Blood plasma proteome of C57BL/6 mice before and 12 days after Trypanosoma brucei brucei infection

C57BL/6 mice were infected with wild-type bloodstream-form T. b. brucei. Tail-tip plasma was collected before infection and 12 days later, during the second parasitaemia wave, and analysed by label-free DIA mass spectrometry.

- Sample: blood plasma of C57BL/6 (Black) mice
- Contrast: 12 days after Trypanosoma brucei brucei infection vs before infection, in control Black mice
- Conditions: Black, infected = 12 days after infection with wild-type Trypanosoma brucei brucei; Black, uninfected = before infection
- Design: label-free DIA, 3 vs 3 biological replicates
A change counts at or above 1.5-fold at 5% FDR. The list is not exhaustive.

Of 826 proteins compared, 173 were higher and 140 lower in “Black, infected” than in “Black, uninfected”.

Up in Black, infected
- Saa2 – Serum amyloid A-2 protein | 1300x, 3/3 agree, q=2e-07
- Hp – Haptoglobin | 880x, 3/3 agree, q=5e-06
- Saa1 – Serum amyloid A-1 protein | 120x, 3/3 agree, q=8e-06
- Ighv9-2 – Immunoglobulin heavy variable V9-2 | 100x, 3/3 agree, q=0.001
- Orm2 – Alpha-1-acid glycoprotein 2 | 70x, 3/3 agree, q=2e-05
- Ighv5-15 – Immunoglobulin heavy variable 5-15 | 53x, 3/3 agree, q=0.0006
- Ckm – Creatine kinase M-type | 51x, 3/3 agree, q=7e-05
- Igkv6-32 – Immunoglobulin kappa variable 6-32 | 50x, 3/3 agree, q=5e-06
- Igkv9-124 – Immunoglobulin kappa chain variable 9-124 | 28x, 3/3 agree, q=0.0004
- Ighv6-6 – Immunoglobulin heavy variable 6-6 | 24x, 3/3 agree, q=0.0002
- Ighv9-1 – Immunoglobulin heavy variable 9-1 | 24x, 3/3 agree, q=4e-05
- Igkv17-127 – Immunoglobulin kappa variable 17-127 | 21x, 3/3 agree, q=4e-05
- Ighg2c – Immunoglobulin heavy constant gamma 2C | 19x, 3/3 agree, q=0.0009
- Igkv13-84 – Immunoglobulin kappa chain variable 13-84 | 18x, 3/3 agree, q=0.0006
- Ighv1-50 – Immunoglobulin heavy variable 1-50 | 17x, 3/3 agree, q=0.0009
- P04945 – Ig kappa chain V-VI region NQ2-6.1 | 17x, 3/3 agree, q=0.0004
- Ctss – Cathepsin S | 17x, 3/3 agree, q=0.0001
- Igkv12-38 – Immunoglobulin kappa chain variable 12-38 | 16x, 3/3 agree, q=0.0009
- Ighv9-3 – Immunoglobulin heavy variable V9-3 | 16x, 3/3 agree, q=0.0009
- Ezr – Ezrin | 15x, 3/3 agree, q=0.001
- Ighv9-4 – Immunoglobulin heavy variable 9-4 | 15x, 3/3 agree, q=0.0006
- Ighv1-77 – Immunoglobulin heavy variable 1-77 | 15x, 3/3 agree, q=0.0002
- Ighv14-1 – Immunoglobulin heavy variable 14-1 | 15x, 3/3 agree, q=0.0004
- Pvalb – Parvalbumin alpha | 14x, 3/3 agree, q=0.0006
- Igkv4-72 – Immunoglobulin kappa chain variable 4-72 | 14x, 3/3 agree, q=9e-05
- Igkv6-15 – Immunoglobulin kappa variable 6-15 | 13x, 3/3 agree, q=0.0006
- Ighg3 – Ig gamma-3 chain C region | 12x, 3/3 agree, q=0.0004
- Igkv13-85 – Immunoglobulin kappa chain variable 13-85 | 12x, 3/3 agree, q=0.002
- Ighv1-5 – Immunoglobulin heavy variable V1-5 | 11x, 3/3 agree, q=0.004
- Apcs – Serum amyloid P-component | 11x, 3/3 agree, q=0.0005
- Ighv1-42 – Immunoglobulin heavy variable V1-42 | 10x, 3/3 agree, q=0.001
- Ctsc – Dipeptidyl peptidase 1 | 10x, 3/3 agree, q=0.0006
- Ighv1-55 – Immunoglobulin heavy variable 1-55 | 10x, 3/3 agree, q=0.0003
- Il18bp – Interleukin-18-binding protein | 10x, 3/3 agree, q=0.0004
- Igkv12-41 – Immunoglobulin kappa chain variable 12-41 | 9.8x, 2/2 agree, q=0.006
- Bhmt – Betaine--homocysteine S-methyltransferase 1 | 9.6x, 3/3 agree, q=0.01
- Ccl8 – C-C motif chemokine 8 | 9.6x, 3/3 agree, q=0.001
- Cd14 – Monocyte differentiation antigen CD14 | 9.3x, 3/3 agree, q=0.0006
- Ighv1-59 – Immunoglobulin heavy variable V1-59 | 9.1x, 3/3 agree, q=0.005
- P01663 – Ig kappa chain V-III region PC 4050 | 9.1x, 3/3 agree, q=0.0006
- Ighv14-2 – Immunoglobulin heavy variable 14-2 | 9.1x, 3/3 agree, q=0.0004
- Igkv9-120 – Immunoglobulin kappa chain variable 9-120 | 9x, 3/3 agree, q=0.0005
- Igkv16-104 – Immunoglobulin kappa variable 16-104 | 8.9x, 3/3 agree, q=0.0004
- Igkv3-2 – Immunoglobulin kappa variable 3-2 | 8.9x, 3/3 agree, q=0.005
- Serpina1e – Alpha-1-antitrypsin 1-5 | 8.6x, 3/3 agree, q=0.0008
- Igkv6-20 – Immunoglobulin kappa variable 6-20 | 8.1x, 3/3 agree, q=0.0009
- Igkv4-68 – Immunoglobulin kappa variable 4-68 | 8x, 3/3 agree, q=0.007
- Ifi30 – Gamma-interferon-inducible lysosomal thiol reductase | 7.7x, 3/3 agree, q=0.0009
- Ighv1-39 – Immunoglobulin heavy variable 1-39 | 7.6x, 3/3 agree, q=0.0006
- Igkv6-13 – Immunoglobulin kappa variable 6-13 | 7.4x, 3/3 agree, q=0.001
- P01630 – Ig kappa chain V-II region 7S34.1 | 7.3x, 3/3 agree, q=0.002
- Igkv4-57 – Immunoglobulin kappa variable 4-57 | 7.1x, 3/3 agree, q=0.006
- Igkv6-25 – Immunoglobulin kappa chain variable 6-25 | 6.9x, 3/3 agree, q=0.0006
- Igkv4-53 – Immunoglobulin kappa variable 4-53 | 6.6x, 3/3 agree, q=0.0006
- Mmp8 – Neutrophil collagenase | 6.6x, 3/3 agree, q=0.006
- Cpb1 – Carboxypeptidase B | 6.5x, 3/3 agree, q=0.007
- Ighv5-9-1 – Immunoglobulin heavy variable 5-9-1 | 6.2x, 3/3 agree, q=0.0009
- Igkv12-44 – Immunoglobulin kappa variable 12-44 | 6.1x, 3/3 agree, q=0.002
- Igkv4-63 – Immunoglobulin kappa variable 4-63 | 6.1x, 3/3 agree, q=0.001
- Igkv12-46 – Immunoglobulin kappa variable 12-46 | 6x, 3/3 agree, q=0.001
- P01671 – Ig kappa chain V-III region PC 7175 | 5.9x, 3/3 agree, q=0.001
- Ighm – Immunoglobulin heavy constant mu | 5.8x, 3/3 agree, q=0.001
- Ighv8-5 – Immunoglobulin heavy variable V8-5 | 5.8x, 3/3 agree, q=0.0006
- P01656 – Ig kappa chain V-III region MOPC 70 | 5.8x, 3/3 agree, q=0.0009
- Ctrb1 – Chymotrypsinogen B | 5.6x, 3/3 agree, q=0.004
- Igkv8-18 – Immunoglobulin kappa variable 8-18 | 5.5x, 3/3 agree, q=0.006
- Apoa5 – Apolipoprotein A-V | 5.5x, 3/3 agree, q=0.01
- Axl – Tyrosine-protein kinase receptor UFO | 5.5x, 3/3 agree, q=0.004
- Pla2g7 – Platelet-activating factor acetylhydrolase | 5.4x, 3/3 agree, q=0.001
- Ighv2-9-1 – Immunoglobulin heavy variable 2-9-1 | 5.4x, 3/3 agree, q=0.002
- Ca3 – Carbonic anhydrase 3 | 5.4x, 3/3 agree, q=0.002
- Vcam1 – Vascular cell adhesion protein 1 | 5.3x, 3/3 agree, q=0.001
- Ighv1-82 – Immunoglobulin heavy variable 1-82 | 5.3x, 3/3 agree, q=0.0007
- Igkv6-23 – Immunoglobulin kappa variable 6-23 | 5.2x, 3/3 agree, q=0.0006
- Ighv1-43 – Immunoglobulin heavy variable V1-43 | 5.2x, 3/3 agree, q=0.002
- Ighv2-5 – Immunoglobulin heavy variable 2-5 | 5.1x, 3/3 agree, q=0.003
- Ighv3-8 – Immunoglobulin heavy variable V3-8 | 5.1x, 3/3 agree, q=0.01
- Cd5l – CD5 antigen-like | 5x, 3/3 agree, q=0.0009
- Igkv8-28 – Immunoglobulin kappa variable 8-28 | 4.9x, 3/3 agree, q=0.0006
- Fah – Fumarylacetoacetase | 4.9x, 3/3 agree, q=0.005
- Ighv1-54 – Immunoglobulin heavy variable V1-54 | 4.9x, 3/3 agree, q=0.01
- Jchain – Immunoglobulin J chain | 4.8x, 3/3 agree, q=0.002
- Ighv3-1 – Immunoglobulin heavy variable 3-1 | 4.7x, 3/3 agree, q=0.007
- Igkv14-111 – Ig kappa chain V-V region L6 | 4.6x, 3/3 agree, q=0.001
- P18525 – Ig heavy chain V region 5-84 | 4.6x, 3/3 agree, q=0.001
- Ighv5-4 – Immunoglobulin heavy variable 5-4 | 4.5x, 3/3 agree, q=0.02
- Igkv10-94 – Immunoglobulin kappa variable 10-94 | 4.5x, 3/3 agree, q=0.008
- Ighv6-3 – Immunoglobulin heavy variable 6-3 | 4.5x, 3/3 agree, q=0.002
- Prg4 – Proteoglycan 4 | 4.5x, 3/3 agree, q=0.002
- Ighv1-4 – Immunoglobulin heavy variable 1-4 | 4.4x, 3/3 agree, q=0.009
- Igkv6-14 – Immunoglobulin kappa variable 6-14 | 4.4x, 3/3 agree, q=0.0009
- Igkv4-58 – Immunoglobulin kappa variable 4-58 | 4.3x, 3/3 agree, q=0.001
- Mpo – Myeloperoxidase | 4.3x, 3/3 agree, q=0.006
- P06330 – Ig heavy chain V region AC38 205.12 | 4.2x, 3/3 agree, q=0.01
- Igkc – Immunoglobulin kappa constant | 4.2x, 3/3 agree, q=0.03
- Icam1 – Intercellular adhesion molecule 1 | 4.2x, 3/3 agree, q=0.002
- Il2rg – Cytokine receptor common subunit gamma | 4.1x, 3/3 agree, q=0.002
- Ighv1-81 – Immunoglobulin heavy variable 1-81 | 4.1x, 3/3 agree, q=0.001
- H2-Q4 – Histocompatibility 2, Q region locus 4 | 4.1x, 3/3 agree, q=0.003
- P18528 – Ig heavy chain V region 6.96 | 4.1x, 3/3 agree, q=0.001
- Alad – Delta-aminolevulinic acid dehydratase | 4x, 3/3 agree, q=0.001
- P01804 – Ig heavy chain V-III region HPC76 | 4x, 3/3 agree, q=0.02
- Ighv1-78 – Immunoglobulin heavy variable 1-78 | 3.9x, 3/3 agree, q=0.005
- Nid1 – Nidogen-1 | 3.9x, 3/3 agree, q=0.002
- Ighv13-2 – Immunoglobulin heavy variable 13-2 | 3.8x, 3/3 agree, q=0.03
- Thbs1 – Thrombospondin-1 | 3.8x, 3/3 agree, q=0.03
- P01665 – Ig kappa chain V-III region PC 7043 | 3.8x, 3/3 agree, q=0.008
- Chil3 – Chitinase-like protein 3 | 3.8x, 3/3 agree, q=0.001
- Igkv1-135 – Immunoglobulin kappa variable 1-135 | 3.8x, 3/3 agree, q=0.0009
- P01647 – Ig kappa chain V-V region HP 124E1 | 3.6x, 3/3 agree, q=0.01
- Ighv5-9 – Immunoglobulin heavy variable 5-9 | 3.5x, 3/3 agree, q=0.01
- Hpx – Hemopexin | 3.5x, 3/3 agree, q=0.003
- P03976 – Ig kappa chain V-II region 17S29.1 | 3.5x, 3/3 agree, q=0.002
- Ltf – Lactotransferrin | 3.4x, 3/3 agree, q=0.002
- Psme2 – Proteasome activator complex subunit 2 | 3.4x, 3/3 agree, q=0.002
- Ighv5-17 – Immunoglobulin heavy variable 5-17 | 3.2x, 3/3 agree, q=0.008
- Iglc1 – Ig lambda-1 chain C region | 3.2x, 3/3 agree, q=0.01
- Lsp1 – Lymphocyte-specific protein 1 | 3.2x, 3/3 agree, q=0.03
- Igkv5-39 – Immunoglobulin kappa variable 5-39 | 3.1x, 3/3 agree, q=0.004
- Psme1 – Proteasome activator complex subunit 1 | 3.1x, 3/3 agree, q=0.003
- Grn – Progranulin | 3.1x, 3/3 agree, q=0.008
- Igkv8-30 – Immunoglobulin kappa chain variable 8-30 | 3x, 3/3 agree, q=0.006
- P01660 – Ig kappa chain V-III region PC 3741/TEPC 111 | 3x, 3/3 agree, q=0.05
- Igkv5-48 – Immunoglobulin kappa variable 5-48 | 3x, 3/3 agree, q=0.004
- Ctsz – Cathepsin Z | 3x, 3/3 agree, q=0.003
- Ighv1-15 – Immunoglobulin heavy variable 1-15 | 2.9x, 3/3 agree, q=0.02
- Pf4 – Platelet factor 4 | 2.9x, 3/3 agree, q=0.02
- C2 – Complement C2 | 2.9x, 3/3 agree, q=0.005
- Ighv10-1 – Immunoglobulin heavy variable 10-1 | 2.9x, 3/3 agree, q=0.004
- Ang – Angiogenin | 2.8x, 3/3 agree, q=0.009
- Lbp – Lipopolysaccharide-binding protein | 2.8x, 3/3 agree, q=0.004
- Ighv1-74 – Ig heavy chain V region 102 | 2.8x, 3/3 agree, q=0.02
- Ighv1-62-2 – Immunoglobulin heavy variable 1-62-2 | 2.8x, 3/3 agree, q=0.007
- Lcp1 – Plastin-2 | 2.8x, 3/3 agree, q=0.003
- Got1 – Aspartate aminotransferase, cytoplasmic | 2.7x, 3/3 agree, q=0.01
- Cotl1 – Coactosin-like protein | 2.7x, 3/3 agree, q=0.05
- C6 – Complement component C6 | 2.7x, 3/3 agree, q=0.003
- Tb11.v5.0543 – Heat shock protein 83, putative | 2.7x, 3/3 agree, q=0.02
- Sirpa – Tyrosine-protein phosphatase non-receptor type substrate 1 | 2.6x, 2/2 agree, q=0.02
- Ctsd – Cathepsin D | 2.6x, 3/3 agree, q=0.01
- Apof – Apolipoprotein F | 2.6x, 3/3 agree, q=0.006
- Lrg1 – Leucine-rich HEV glycoprotein | 2.6x, 3/3 agree, q=0.01
- Hsp90aa1 – Heat shock protein HSP 90-alpha | 2.6x, 3/3 agree, q=0.006
- Eef1g – Elongation factor 1-gamma | 2.6x, 3/3 agree, q=0.02
- Igkv1-122 – Immunoglobulin kappa chain variable 1-122 | 2.6x, 3/3 agree, q=0.005
- Ighv1-31 – Immunoglobulin heavy variable 1-31 | 2.5x, 3/3 agree, q=0.006
- Tb11.v5.1059 – 40S ribosomal protein S4, putative | 2.5x, 3/3 agree, q=0.02
- Mertk – Tyrosine-protein kinase Mer | 2.5x, 3/3 agree, q=0.009
- Psap – Prosaposin | 2.5x, 3/3 agree, q=0.02
- Saa4 – Serum amyloid A-4 protein | 2.5x, 3/3 agree, q=0.008
- Ctrl – Chymopasin | 2.4x, 3/3 agree, q=0.03
- Coro1a – Coronin-1A | 2.4x, 3/3 agree, q=0.02
- Itih3 – Inter-alpha-trypsin inhibitor heavy chain H3 | 2.4x, 3/3 agree, q=0.008
- Orm1 – Alpha-1-acid glycoprotein 1 | 2.3x, 3/3 agree, q=0.03
- Psmb9 – Proteasome subunit beta type-9 | 2.3x, 3/3 agree, q=0.02
- Sord – Sorbitol dehydrogenase | 2.3x, 3/3 agree, q=0.02
- Fgl1 – Fibrinogen-like protein 1 | 2.3x, 3/3 agree, q=0.04
- Psmb10 – Proteasome subunit beta type-10 | 2.2x, 3/3 agree, q=0.01
- Lgals1 – Galectin-1 | 2.2x, 3/3 agree, q=0.02
- Cndp2 – Cytosolic non-specific dipeptidase | 2.2x, 3/3 agree, q=0.03
- Ighv7-3 – Immunoglobulin heavy variable 7-3 | 2.2x, 3/3 agree, q=0.02
- Serpina3n – Serine protease inhibitor A3N | 2.2x, 3/3 agree, q=0.01
- Igkv14-130 – Immunoglobulin kappa variable 14-130 | 2.2x, 3/3 agree, q=0.04
- Actr3 – Actin-related protein 3 | 2.1x, 3/3 agree, q=0.03
- Csf1r – Macrophage colony-stimulating factor 1 receptor | 2.1x, 3/3 agree, q=0.02
- Hsp90ab1 – Heat shock protein HSP 90-beta | 2x, 3/3 agree, q=0.01
- C1qc – Complement C1q subcomponent subunit C | 2x, 3/3 agree, q=0.04
- Pgam2 – Phosphoglycerate mutase 2 | 2x, 3/3 agree, q=0.02
- Mdh1 – Malate dehydrogenase, cytoplasmic | 2x, 3/3 agree, q=0.03
- Hsp90b1 – Endoplasmin | 1.9x, 3/3 agree, q=0.02
- Actc1 – Actin, alpha cardiac muscle 1 | 1.9x, 3/3 agree, q=0.03
- C1qa – Complement C1q subcomponent subunit A | 1.8x, 3/3 agree, q=0.02
- Aldoa – Fructose-bisphosphate aldolase A | 1.7x, 3/3 agree, q=0.03

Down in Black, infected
- A1bg – Alpha-1B-glycoprotein | 19x, 3/3 agree, q=0.007
- Col1a1 – Collagen alpha-1(I) chain | 11x, 3/3 agree, q=9e-05
- Col1a2 – Collagen alpha-2(I) chain | 11x, 3/3 agree, q=9e-05
- Col11a2 – Collagen alpha-2(XI) chain | 11x, 2/2 agree, q=0.004
- F13a1 – Coagulation factor XIII A chain | 9.7x, 3/3 agree, q=0.003
- Vnn1 – Pantetheinase | 8.9x, 3/3 agree, q=0.0009
- Sfn – 14-3-3 protein sigma | 8.6x, 3/3 agree, q=0.001
- Timp2 – Metalloproteinase inhibitor 2 | 8.2x, 3/3 agree, q=0.006
- Igfbp5 – Insulin-like growth factor-binding protein 5 | 6.9x, 2/2 agree, q=0.001
- Umod – Uromodulin | 6.6x, 3/3 agree, q=0.001
- Psmb5 – Proteasome subunit beta type-5 | 6.1x, 3/3 agree, q=0.0006
- Antxr2 – Anthrax toxin receptor 2 | 6x, 3/3 agree, q=0.002
- F13b – Coagulation factor XIII B chain | 5x, 3/3 agree, q=0.0006
- L1cam – Neural cell adhesion molecule L1 | 5x, 3/3 agree, q=0.007
- Lipc – Hepatic triacylglycerol lipase | 4.9x, 3/3 agree, q=0.001
- Adipoq – Adiponectin | 4.9x, 3/3 agree, q=0.0009
- Loxl1 – Lysyl oxidase homolog 1 | 4.8x, 3/3 agree, q=0.003
- Glycam1 – Glycosylation-dependent cell adhesion molecule 1 | 4.8x, 3/3 agree, q=0.001
- Adh5 – Alcohol dehydrogenase class-3 | 4.7x, 3/3 agree, q=0.0009
- Mgam – Maltase-glucoamylase | 4.6x, 3/3 agree, q=0.0006
- A2m – Alpha-2-macroglobulin-P | 4.5x, 3/3 agree, q=0.002
- Clec3b – Tetranectin | 4.5x, 3/3 agree, q=0.002
- Comp – Cartilage oligomeric matrix protein | 4.4x, 3/3 agree, q=0.002
- Ncam1 – Neural cell adhesion molecule 1 | 4.3x, 3/3 agree, q=0.001
- Mup10 – Major urinary protein 10 | 4.3x, 3/3 agree, q=0.02
- Neo1 – Neogenin | 4.2x, 2/2 agree, q=0.005
- Cst6 – Cystatin E/M | 4.1x, 3/3 agree, q=0.001
- Igfals – Insulin-like growth factor-binding protein complex acid labile subunit | 4.1x, 3/3 agree, q=0.001
- Reg3g – Regenerating islet-derived protein 3-gamma | 4x, 3/3 agree, q=0.002
- Mmp2 – 72 kDa type IV collagenase | 4x, 3/3 agree, q=0.0009
- C7 – Complement component C7 | 3.9x, 3/3 agree, q=0.001
- Psmb6 – Proteasome subunit beta type-6 | 3.9x, 3/3 agree, q=0.001
- Chit1 – Chitotriosidase-1 | 3.9x, 3/3 agree, q=0.005
- Thbs4 – Thrombospondin-4 | 3.9x, 3/3 agree, q=0.002
- Gsn – Gelsolin | 3.9x, 3/3 agree, q=0.001
- Fcn1 – Ficolin-1 | 3.7x, 3/3 agree, q=0.003
- Mstn – Growth/differentiation factor 8 | 3.6x, 3/3 agree, q=0.003
- Vasn – Vasorin | 3.6x, 3/3 agree, q=0.008
- Vwf – von Willebrand factor | 3.6x, 3/3 agree, q=0.02
- Bpgm – Bisphosphoglycerate mutase | 3.5x, 3/3 agree, q=0.003
- Mup3 – Major urinary protein 3 | 3.5x, 2/2 agree, q=0.02
- Serpina1d – Alpha-1-antitrypsin 1-4 | 3.5x, 3/3 agree, q=0.002
- Gp1ba – Platelet glycoprotein Ib alpha chain | 3.5x, 3/3 agree, q=0.004
- Serpina6 – Corticosteroid-binding globulin | 3.5x, 3/3 agree, q=0.002
- Postn – Periostin | 3.4x, 3/3 agree, q=0.002
- Hbb-bs – Beta-globin | 3.4x, 3/3 agree, q=0.002
- Hbq1b – Globin d1 | 3.4x, 3/3 agree, q=0.006
- Pi16 – Peptidase inhibitor 16 | 3.4x, 3/3 agree, q=0.001
- Fabp5 – Fatty acid-binding protein 5 | 3.4x, 3/3 agree, q=0.009
- Hba – Hemoglobin subunit alpha | 3.3x, 3/3 agree, q=0.002
- Pdgfra – Platelet-derived growth factor receptor alpha | 3.3x, 3/3 agree, q=0.008
- Islr – Immunoglobulin superfamily containing leucine-rich repeat protein | 3.2x, 2/2 agree, q=0.01
- Apoc3 – Apolipoprotein C-III | 3.2x, 3/3 agree, q=0.007
- Alb – Albumin | 3.2x, 3/3 agree, q=0.006
- Ttr – Transthyretin | 3.2x, 3/3 agree, q=0.002
- Cdh13 – Cadherin-13 | 3.2x, 2/2 agree, q=0.02
- Angptl3 – Angiopoietin-related protein 3 | 3.1x, 3/3 agree, q=0.009
- Fap – Prolyl endopeptidase FAP | 3.1x, 3/3 agree, q=0.002
- Lifr – Leukemia inhibitory factor receptor | 3x, 3/3 agree, q=0.002
- Lum – Lumican | 3x, 3/3 agree, q=0.002
- Ecm1 – Extracellular matrix protein 1 | 3x, 3/3 agree, q=0.003
- Apoa2 – Apolipoprotein A-II | 3x, 3/3 agree, q=0.02
- Col3a1 – Collagen alpha-1(III) chain | 3x, 3/3 agree, q=0.003
- Ptgds – Prostaglandin-H2 D-isomerase | 2.9x, 3/3 agree, q=0.04
- Prdx2 – Peroxiredoxin-2 | 2.9x, 3/3 agree, q=0.006
- Il1rap – Interleukin-1 receptor accessory protein | 2.9x, 3/3 agree, q=0.003
- Sod3 – Extracellular superoxide dismutase [Cu-Zn] | 2.8x, 3/3 agree, q=0.003
- Igfbp3 – Insulin-like growth factor-binding protein 3 | 2.8x, 3/3 agree, q=0.004
- Serpinb6 – Serpin B6 | 2.7x, 3/3 agree, q=0.01
- Cpn2 – Carboxypeptidase N subunit 2 | 2.7x, 3/3 agree, q=0.006
- Afm – Afamin | 2.7x, 3/3 agree, q=0.002
- Cpn1 – Carboxypeptidase N catalytic chain | 2.7x, 3/3 agree, q=0.005
- Serpina1b – Alpha-1-antitrypsin 1-2 | 2.7x, 3/3 agree, q=0.008
- Bche – Cholinesterase | 2.7x, 3/3 agree, q=0.004
- Igf1 – Insulin-like growth factor 1 | 2.7x, 3/3 agree, q=0.004
- F11 – Coagulation factor XI | 2.6x, 3/3 agree, q=0.03
- Clec11a – C-type lectin domain family 11 member A | 2.6x, 3/3 agree, q=0.01
- Klkb1 – Plasma kallikrein | 2.6x, 3/3 agree, q=0.009
- Rbp4 – Retinol-binding protein 4 | 2.6x, 3/3 agree, q=0.007
- Ces1c – Carboxylesterase 1C | 2.6x, 3/3 agree, q=0.02
- Ppic – Peptidyl-prolyl cis-trans isomerase C | 2.6x, 3/3 agree, q=0.01
- Gpx3 – Glutathione peroxidase 3 | 2.6x, 3/3 agree, q=0.01
- C3 – Complement C3 | 2.6x, 3/3 agree, q=0.005
- Apom – Apolipoprotein M | 2.5x, 3/3 agree, q=0.006
- Gpld1 – Phosphatidylinositol-glycan-specific phospholipase D | 2.5x, 3/3 agree, q=0.01
- Cbr1 – Carbonyl reductase [NADPH] 1 | 2.5x, 3/3 agree, q=0.02
- Adgrf5 – Adhesion G protein-coupled receptor F5 | 2.5x, 3/3 agree, q=0.03
- Albfm1 – Albumin superfamily member 1 | 2.5x, 3/3 agree, q=0.006
- Ca2 – Carbonic anhydrase 2 | 2.4x, 3/3 agree, q=0.01
- Cat – Catalase | 2.4x, 3/3 agree, q=0.01
- Man2b1 – Lysosomal alpha-mannosidase | 2.3x, 3/3 agree, q=0.008
- Ighv4-1 – Immunoglobulin heavy variable 4-1 | 2.3x, 3/3 agree, q=0.04
- Ptprg – Receptor-type tyrosine-protein phosphatase gamma | 2.3x, 3/3 agree, q=0.02
- Cela1 – Chymotrypsin-like elastase family member 1 | 2.3x, 3/3 agree, q=0.03
- Spp2 – Secreted phosphoprotein 24 | 2.3x, 3/3 agree, q=0.03
- Gpx5 – Epididymal secretory glutathione peroxidase | 2.3x, 3/3 agree, q=0.01
- Cfd – Complement factor D | 2.3x, 3/3 agree, q=0.005
- Ace – Angiotensin-converting enzyme | 2.3x, 3/3 agree, q=0.009
- Extl2 – Exostosin-like 2 | 2.3x, 3/3 agree, q=0.008
- Cd248 – Endosialin | 2.3x, 3/3 agree, q=0.01
- Mbl2 – Mannose-binding protein C | 2.3x, 3/3 agree, q=0.008
- Fbln1 – Fibulin-1 | 2.2x, 3/3 agree, q=0.01
- P01675 – Ig kappa chain V-VI region XRPC 44 | 2.2x, 3/3 agree, q=0.02
- Masp1 – Mannan-binding lectin serine protease 1 | 2.2x, 3/3 agree, q=0.01
- Masp2 – Mannan-binding lectin serine protease 2 | 2.1x, 3/3 agree, q=0.01
- Agt – Angiotensinogen | 2.1x, 3/3 agree, q=0.01
- Serpinf1 – Pigment epithelium-derived factor | 2.1x, 3/3 agree, q=0.01
- Colec11 – Collectin-11 | 2.1x, 3/3 agree, q=0.03
- Apoc1 – Apolipoprotein C-I | 2.1x, 2/2 agree, q=0.05
- Azgp1 – Zinc-alpha-2-glycoprotein | 2.1x, 3/3 agree, q=0.04
- Lrrn4 – Leucine-rich repeat neuronal protein 4 | 2x, 3/3 agree, q=0.03
- Amy1 – Alpha-amylase 1 | 2x, 3/3 agree, q=0.01
- Plxdc2 – Plexin domain-containing protein 2 | 2x, 3/3 agree, q=0.01
- Serpina1a – Alpha-1-antitrypsin 1-1 | 2x, 3/3 agree, q=0.02
- Serpina3c – Serine protease inhibitor A3C | 2x, 3/3 agree, q=0.02
- Crip1 – Cysteine-rich protein 1 | 2x, 3/3 agree, q=0.04
- Serpinc1 – Antithrombin-III | 2x, 3/3 agree, q=0.02
- Fbln5 – Fibulin-5 | 2x, 3/3 agree, q=0.03
- Ahsg – Alpha-2-HS-glycoprotein | 2x, 3/3 agree, q=0.05
- Fn1 – Fibronectin | 2x, 3/3 agree, q=0.02
- Tfpi – Tissue factor pathway inhibitor | 1.9x, 3/3 agree, q=0.04
- Hnrnpa1 – Heterogeneous nuclear ribonucleoprotein A1 | 1.9x, 3/3 agree, q=0.03
- Sod1 – Superoxide dismutase [Cu-Zn] | 1.9x, 3/3 agree, q=0.05
- Cfhr4 – Complement factor H-related 4 | 1.9x, 3/3 agree, q=0.04
- Pzp – Pregnancy zone protein | 1.9x, 3/3 agree, q=0.04
- Vcp – Transitional endoplasmic reticulum ATPase | 1.9x, 3/3 agree, q=0.02
- F10 – Coagulation factor X | 1.9x, 3/3 agree, q=0.03
- Serpinf2 – Alpha-2-antiplasmin | 1.9x, 3/3 agree, q=0.03
- Plg – Plasminogen | 1.9x, 3/3 agree, q=0.05
- F2 – Prothrombin | 1.9x, 3/3 agree, q=0.04
- Apoh – Beta-2-glycoprotein 1 | 1.9x, 3/3 agree, q=0.03
- Itih2 – Inter-alpha-trypsin inhibitor heavy chain H2 | 1.8x, 3/3 agree, q=0.05
- Apod – Apolipoprotein D | 1.8x, 3/3 agree, q=0.03
- Hgfac – Hepatocyte growth factor activator serine protease | 1.8x, 3/3 agree, q=0.02
- Adk – Adenosine kinase | 1.8x, 3/3 agree, q=0.03
- Pon1 – Serum paraoxonase/arylesterase 1 | 1.8x, 3/3 agree, q=0.02
- Ubb/Ubc/Rps27a/… – Polyubiquitin-B | 1.7x, 3/3 agree, q=0.04
- Btd – Biotinidase | 1.7x, 3/3 agree, q=0.02
- Psmb7 – Proteasome subunit beta type-7 | 1.7x, 3/3 agree, q=0.05
- Nrp1 – Neuropilin-1 | 1.6x, 3/3 agree, q=0.05

Serum amyloid A-2, haptoglobin, serum amyloid A-1 and alpha-1-acid glycoprotein 2 show the classic acute-phase rise. Many immunoglobulin heavy and kappa variable regions and IgG2c constant chain increase, reflecting the antibody response to the parasite. Creatine kinase M and parvalbumin also rise, pointing to release of muscle proteins.